Title: FIM1 – Fimbrin-1, Arabidopsis thaliana

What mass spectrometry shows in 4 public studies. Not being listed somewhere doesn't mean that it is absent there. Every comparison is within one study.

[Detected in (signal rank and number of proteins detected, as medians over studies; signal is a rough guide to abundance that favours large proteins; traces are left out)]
- seed; rank 2900 of 7800 (1 study)
- whole plant; rank 5800 of 10000 (1 study)

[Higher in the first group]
- Cvi-0 vs Col-0, imbibed seeds, monosomal fraction [seeds of Arabidopsis thaliana accession Cvi-0 vs seeds of Arabidopsis thaliana accession Col-0]: 3.5-fold (n=3)
- Cvi-0 vs Col-0, imbibed seeds, polysomal fraction [seeds of Arabidopsis thaliana accession Cvi-0 vs seeds of Arabidopsis thaliana accession Col-0]: 3.9-fold (n=3)

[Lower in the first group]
- ciaf1-1 mutant vs wild type Col-0 [leaves of mature rosette of Arabidopsis thaliana]: 1.3-fold (n=2)
- imbibed (48 h) vs freshly harvested seeds, polysomal fraction [seeds of Arabidopsis thaliana accession Col-0]: 4.9-fold (n=3)